# Chlorocebus sabaeus MCRIP1 (MAPK regulated corepressor interacting protein 1) [A0A0D9S4M0]

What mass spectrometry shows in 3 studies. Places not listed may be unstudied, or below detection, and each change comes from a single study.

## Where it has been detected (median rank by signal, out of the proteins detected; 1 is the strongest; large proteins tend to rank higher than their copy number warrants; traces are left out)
* COS-7 cells  #2800 of 7900 (1 study)
* Vero E6 cells  #3300 of 5100 (2 studies, 2700 to 3900)
* Vero E6 cells (Chlorocebus sabaeus with Severe acute respiratory syndrome coronavirus 2)  #3800 of 6100 (1 study)